## Streptomyces coelicolor fabH2, Beta-ketoacyl-[acyl-carrier-protein] synthase III 2

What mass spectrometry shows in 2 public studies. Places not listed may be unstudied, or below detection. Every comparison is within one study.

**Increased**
- strain 2H1I vs wild type — Streptomyces coelicolor colonies grown on SFM agar — quantified only in 2H1I (n=3)
- strain 8H1B vs wild type — Streptomyces coelicolor colonies grown on SFM agar — quantified only in 8H1B (n=3)
- strain 9H1A vs wild type — Streptomyces coelicolor colonies grown on SFM agar — quantified only in 9H1A (n=3)

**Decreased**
- atrA overexpression vs empty vector, both in scbA deletion strain, 27 h — Streptomyces coelicolor A3(2) scbA deletion strains grown on solid 79NG medium — 3.4× (n=3)